Sigma non-opioid intracellular receptor 1 (Sigmar1) in Mus musculus [O55242]

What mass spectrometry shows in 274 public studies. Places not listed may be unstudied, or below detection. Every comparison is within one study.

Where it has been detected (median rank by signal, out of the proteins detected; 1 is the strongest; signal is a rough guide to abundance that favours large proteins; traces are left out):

  subcutaneous adipose tissue: no. 630 of 8700 (1 study)
  visceral adipose tissue: no. 650 of 8700 (1 study)
  back skin dermis: no. 630 of 1900 (1 study)
  gonadal white adipocytes: no. 1500 of 7600 (1 study)
  peritoneal macrophages: no. 1400 of 6800 (1 study)
  splenic red pulp macrophages: no. 1400 of 6400 (1 study)
  pancreas: no. 1600 of 7400 (2 studies)
  dorsal root ganglion: no. 1700 of 8800 (2 studies, 1600 to 1800)
  cardiomyocytes: no. 1500 of 5500 (1 study)
  intestinal epithelial cells: no. 1700 of 7300 (1 study)
  ear dermis: no. 900 of 2000 (1 study)
  cultured microglia: no. 1700 of 7000 (1 study)
  superior mesenteric artery: no. 1000 of 2400 (1 study)
  epididymal white adipose tissue: no. 1700 of 6200 (3 studies, 1600 to 3000)
  sciatic nerve: no. 1800 of 7000 (3 studies, 1700 to 3300)
  small intestine epithelium: no. 1600 of 4900 (1 study)
  liver: no. 1800 of 5200 (62 studies, middle half 1300 to 2400)
  granulosa cells: no. 1400 of 3200 (1 study)
  primary neurons: no. 2400 of 9200 (1 study)
  subcutaneous white adipose tissue: no. 2000 of 6100 (3 studies, 1200 to 3000)
  Hepa 1-6 cells: no. 2000 of 6100 (2 studies, 1800 to 2200)
  liver-recruited macrophages: no. 1800 of 4600 (1 study)
  adipose tissue: no. 2200 of 6500 (1 study)
  small intestine: no. 2300 of 6900 (1 study)
  distal colon: no. 2200 of 6000 (1 study)
  embryonic fibroblasts: no. 2300 of 6600 (10 studies, middle half 1800 to 3000)
  Hoxb8-derived neutrophils: no. 1800 of 3900 (1 study)
  lymph node fibroblastic reticular cells: no. 1500 of 2800 (1 study)
  C2C12 cells: no. 2200 of 6100 (2 studies, 1500 to 2900)
  IMG microglial cells: no. 2500 of 7700 (2 studies, 2300 to 2800)
  pancreatic cancer organoids: no. 2100 of 5100 (1 study)
  hepatocytes: no. 2400 of 6600 (3 studies, 720 to 4900)
  NIH-3T3 cells: no. 2200 of 5800 (4 studies, 2100 to 4000)
  proximal colon: no. 2300 of 5900 (1 study)
  kidney tubules: no. 2300 of 6100 (2 studies, 2300 to 2400)
  colon: no. 2000 of 4400 (8 studies, middle half 1800 to 2300)
  J774A.1 cells: no. 2400 of 5900 (1 study)
  thoracic aorta: no. 2800 of 7900 (1 study)
  microglia: no. 2500 of 6300 (7 studies, 1100 to 4200)
  colon (Mus musculus with Citrobacter rodentium): no. 2200 of 4700 (1 study)
  LM3 cells: no. 2400 of 5800 (1 study)
  γδT17 cells: no. 2500 of 6100 (1 study)
  immortalized bone marrow-derived macrophages: no. 2500 of 6300 (1 study)
  forebrain excitatory neurons: no. 2200 of 4700 (1 study)
  spinal cord: no. 2400 of 5300 (2 studies, 1700 to 3100)
  brown adipose tissue: no. 2500 of 6000 (4 studies, 1800 to 3400)
  N9 microglia: no. 2600 of 6300 (1 study)
  sperm: no. 2100 of 4200 (3 studies, 1300 to 3100)
  pancreatic islets: no. 3000 of 8400 (3 studies, 2600 to 3500)
  primary myoblasts: no. 2100 of 4100 (1 study)
  colon epithelial cells: no. 2300 of 4700 (3 studies, 1500 to 2700)
  aorta: no. 2300 of 4600 (2 studies, 2200 to 2400)
  intestinal organoids: no. 2500 of 5300 (2 studies, 2300 to 2600)
  naive CD4+ T cells: no. 2100 of 3800 (1 study)
  retina: no. 2700 of 6100 (5 studies, 640 to 3900)
  pancreatic epithelial cells: no. 2500 of 5400 (1 study)
  Ba/F3 cells: no. 2400 of 4900 (1 study)
  nucleus pulposus: no. 2300 of 4300 (1 study)
  ileum: no. 2700 of 6100 (1 study)
  ovary: no. 3100 of 7900 (1 study)
  Th17 cells: no. 2700 of 6000 (1 study)
  Pfa1 cells: no. 2200 of 4100 (1 study)
  stomach: no. 3200 of 8000 (2 studies, 2700 to 3600)
  BV-2 cells: no. 2800 of 6200 (3 studies, 2300 to 3000)
  hematopoietic progenitor cells: no. 2900 of 6600 (1 study)
  CD4+ T cells: no. 3200 of 7400 (3 studies, 2800 to 4500)
  neural stem cells: no. 2100 of 3100 (1 study)
  cytotoxic T cells: no. 3000 of 6700 (4 studies, 2800 to 4500)
  calvarial osteoblasts: no. 2600 of 4800 (1 study)
  NSC-34 cells: no. 3000 of 6300 (1 study)
  Hoxb8 progenitor cells: no. 2600 of 4800 (1 study)
  pancreatic cancer cells: no. 3200 of 7100 (1 study)
  pericytes: no. 2700 of 5000 (1 study)
  B16-F10 cells: no. 3200 of 7400 (1 study)
  spinal cord macrophages: no. 3500 of 8400 (1 study)
  brainstem: no. 2700 of 5000 (2 studies, 1800 to 3600)
  blood myeloid cells: no. 3000 of 6000 (1 study)
  kidney glomerulus: no. 3600 of 8800 (1 study)
  lung tumor: no. 2800 of 5500 (1 study)
  gastric epithelial cells: no. 2500 of 4400 (1 study)
  Neuro-2a cells: no. 3200 of 6900 (3 studies, 1300 to 4600)
  cardiac outflow tract: no. 3100 of 6200 (1 study)
  GT1-7 cells: no. 2400 of 3700 (1 study)
  activated CD4+ T cells: no. 2700 of 4600 (2 studies, 2300 to 3100)
  peritoneal exudate cells: no. 2700 of 4700 (1 study)
  CD8+ T cells: no. 3200 of 6700 (5 studies, 2500 to 3800)
  BMA3.1A7 cells: no. 2900 of 5500 (1 study)
  MIN6 cells: no. 3600 of 8300 (1 study)
  RAW264.7 cells: no. 3000 of 5500 (2 studies, 2800 to 3200)
  cortical cultures (Mus musculus with Human alphaherpesvirus 1): no. 2600 of 4100 (1 study)
  bone marrow-derived macrophages: no. 3200 of 6300 (4 studies, 2100 to 3300)
  embryonic stem cells: no. 3200 of 6000 (10 studies, middle half 3000 to 3500)
  colon epithelium (Mus musculus with Citrobacter rodentium): no. 3300 of 6300 (1 study)
  MH22a cells: no. 3300 of 6300 (1 study)
  C2C12 myotubes: no. 2600 of 3800 (3 studies, 940 to 2900)
  lung: no. 3900 of 8200 (6 studies, 2900 to 4600)
  peritoneal mast cells: no. 3000 of 4700 (1 study)
  CLU177 cells: no. 2800 of 4100 (1 study)
  marginal zone B cells: no. 3000 of 4900 (1 study)
  splenic marginal zone B cells: no. 3100 of 4900 (1 study)
  spleen: no. 4000 of 8300 (5 studies, 3400 to 5000)
  hippocampal neurons: no. 3800 of 7300 (2 studies, 3200 to 4300)
  immortalized macrophages: no. 3100 of 4900 (1 study)
  cerebral cortex: no. 3000 of 4500 (3 studies, 2500 to 3500)
  retinal progenitor cells: no. 3100 of 4700 (1 study)
  muscle stem cells: no. 3400 of 5900 (2 studies, 2200 to 4700)
  fibroblasts: no. 4000 of 7900 (1 study)
  intestine: no. 4000 of 7800 (2 studies, 3200 to 4900)
  kidney: no. 3800 of 7100 (8 studies, middle half 3300 to 4300)
  brain: no. 3500 of 6000 (13 studies, middle half 3300 to 4000)
  head: no. 3500 of 5800 (1 study)
  gastruloids: no. 3300 of 5000 (1 study)
  mammary xenograft tumor (Homo sapiens with Mus musculus): no. 4200 of 8100 (1 study)
  hippocampus: no. 4100 of 7200 (2 studies, 3800 to 4300)
  gonadal adipose tissue: no. 3900 of 6400 (1 study)
  cerebellum: no. 4100 of 7000 (2 studies, 3500 to 4600)
  T cells: no. 4000 of 6800 (2 studies)
  brain endothelial cells: no. 3900 of 6400 (2 studies, 3600 to 4300)
  cortical neurons: no. 3800 of 6000 (1 study)
  cortical astrocytes: no. 4000 of 6500 (1 study)
  hippocampal graft (Homo sapiens with Mus musculus): no. 4300 of 7600 (1 study)
  heart: no. 4000 of 6500 (3 studies, 3500 to 4400)
  tenocytes: no. 3900 of 6200 (1 study)
  skeletal muscle: no. 4400 of 7500 (2 studies, 4300 to 4600)
  astrocytes: no. 4000 of 6200 (1 study)
  somites: no. 4700 of 7500 (1 study)
  liver sinusoidal endothelial cells: no. 4500 of 6500 (1 study)
  thymus: no. 5000 of 7900 (2 studies, 4800 to 5100)
  Th2 cells: no. 4900 of 7100 (1 study)
  testis: no. 5000 of 7200 (1 study)
  anterior presomitic mesoderm: no. 5200 of 7500 (1 study)
  glomeruli: no. 6300 of 9700 (1 study)

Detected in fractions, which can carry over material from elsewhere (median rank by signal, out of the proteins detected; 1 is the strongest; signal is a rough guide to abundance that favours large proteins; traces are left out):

  testis, extracellular vesicles: no. 73 of 500 (1 study)
  adipocytes, extracellular vesicles: no. 190 of 1800 (1 study)
  small intestinal epithelial cells, membranes: no. 630 of 6400 (1 study)
  mesothelial cells, membranes: no. 720 of 6000 (1 study)
  liver, mitochondria: no. 540 of 2700 (1 study)
  hepatic stellate cells, membranes: no. 670 of 3900 (1 study)
  brain microvessels, microvascular fragments: no. 1100 of 9100 (1 study)
  gonadal white adipocytes, culture medium: no. 1300 of 6900 (1 study)
  liver, membranes: no. 1000 of 3400 (1 study)
  bone marrow, membranes: no. 1600 of 8500 (1 study)
  C2C12 cells, cytoplasm: no. 1500 of 6900 (1 study)
  liver, cytoplasm: no. 1900 of 6600 (1 study)

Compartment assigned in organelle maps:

  endoplasmic reticulum and golgi apparatus: E14TG2a cells

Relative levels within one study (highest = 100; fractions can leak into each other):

  liver 100, brain 27, kidney 21
  liver 100, brain 25, kidney 22
  dorsal root ganglion 100, sciatic nerve 37, dorsal spinal cord 36, paw skin 14
  fractions of 4T1 cells: motile vesicles 100, 2800 g pellet 45, blebbisomes 26, large extracellular vesicles 12, down to small extracellular vesicles 3

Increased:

  primary B cells from mouse lymph nodes | activated vs naive | 2× (n=3)
  C2C12 mouse myotubes | sorafenib vs DMSO | 1.6× (n=3)
  primary CD4+ T cells from mice transduced with an empty vector | CD3/CD28 activation for 24 h vs non-stimulated, empty vector | 1.7× (n=4)
  primary CD4+ T cells from mice transduced with an empty vector | CD3/CD28 activation for 48 h vs non-stimulated, empty vector | 1.8× (n=4)
  CD8+ T cells from wild-type mice | CD3/CD28 stimulation for 48 h vs not stimulated, Foxk1 knockout | 1.8× (n=4)
  EpCAM+ colonic epithelial cells sorted from distal colon of C57BL/6 mice | wild-type C. rodentium-attached cells (6 dpi) vs uninfected | 1.6× (n=3)
  EpCAM+ colonic epithelial cells sorted from distal colon of C57BL/6 mice | CRM12 C. rodentium-attached cells (6 dpi) vs uninfected | 1.5× (n=3)
  mouse embryonic fibroblasts and early iPSC colonies during reprogramming with Yamanaka factors | CYLD-deficient vs wild-type, day 3 of reprogramming | 1.9× (n=3)
  mouse embryonic fibroblasts and early iPSC colonies during reprogramming with Yamanaka factors | CYLD-deficient vs wild-type, day 4 of reprogramming | 2.8× (n=3)
  mouse embryonic stem cells (E14TG2a) differentiated towards epiblast-like cells | 48 h of epiblast-like cell induction vs untreated | 1.5× (n=4)
  mouse embryonic stem cells (E14TG2a) differentiated towards epiblast-like cells | 72 h of epiblast-like cell induction vs untreated | 1.7× (n=4)
  forepaws of mice | RDEB vs wild type, 3-4 weeks old | quantified only in RDEB 4 wk (n=3)
  mouse embryonic stem cell-derived gastruloids | 48 h vs 0 h | 1.7× (n=3)
  neutrophils differentiated from mouse Hoxb8 cells for 4 days vs mouse Hoxb8 cell-derived progenitors, before differentiation | day 4 neutrophils vs day 0 progenitors, control cells | 1.8× (n=3)
  kidney of adult mice | unilateral ureteral obstruction vs sham operation | quantified only in UUO (n=5)
  mitochondria isolated from liver of adult C3H/HeJ mice | DEN-induced tumor vs nontumor tissue of DEN-treated mice | 2.4× (n=9)
  ultrapure mitochondria isolated from liver of adult male C57BL/6N mice on a chow diet | IMT vs vehicle, both on a chow diet | 1.6× (n=3)
  liver of female Lal-/- (lysosomal acid lipase-deficient) mice | lanifibranor (30 mg/kg, 21 days) vs vehicle | 3.7× (n=4)
  cytoplasmic fraction of livers from 3-month-old C57BL/6 mice | hepatocyte-specific Atg7 knockout vs control | 2.7×
  cytoplasmic fraction of livers from 3-month-old C57BL/6 mice | hepatocyte Atg7 knockout with p62 S351A vs control | 2.3×
  cytoplasmic fraction of livers from 3-month-old C57BL/6 mice | hepatocyte Atg7 knockout with p62 T352A vs control | 2.4×
  cultured primary mouse mast cells | IgE, IL-4 and IL-33 vs untreated | 2× (n=4)
  cultured NG2-positive pericytes from mouse skin | siRNA knockdown vs negative control siRNA | 1.7× (n=3)
  sorted male germ cells from mouse testis | early diplotene vs late pachytene spermatocytes | quantified only in Early diplotene (n=3)

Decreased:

  mouse embryonic fibroblasts | 1.5 mM IMT (48 h) vs untreated control | 1.5× (n=4)
  epididymal visceral white adipose tissue of mice | 4 weeks high-fat diet then 4 weeks chow vs 8 weeks regular chow | 2.8× (n=5)
  liver of mice | long-acting glucagon analogue vs vehicle, chow diet | 1.6× (n=4)
  mouse RAW264.7 macrophage cell line | IFN-γ and LPS (24 h) vs untreated | 4× (n=3, technical repeats)
  sciatic nerve of C57BL/6J mice | 14-week-old vs 4-week-old females | 1.5× (n=3)

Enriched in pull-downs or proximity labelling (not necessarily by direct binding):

  streptavidin enrichments from pieces of mouse liver incubated with clickable probes | probe 3ha-labelled enrichment vs no-probe control | 2.5× (n=6)

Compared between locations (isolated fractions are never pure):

  extracellular vesicles from mouse 4T1 breast cancer cells | MoVes vs small EVs | 33× higher (n=3)
  extracellular vesicles from mouse 4T1 breast cancer cells | MoVes vs large EVs | 6.1× higher (n=3)
  Mus musculus | brain capillary fraction vs whole brain lysate | 3.1× higher (n=4)
  Mus musculus | dorsal spinal cord vs dorsal root ganglia | 2.7× lower (n=6)
  Mus musculus | liver vs brain | 3.6× higher (n=2)
  Mus musculus | liver vs brain | 4× higher (n=2)
  Mus musculus | pDC vs cDC2 | 1.7× higher (n=4)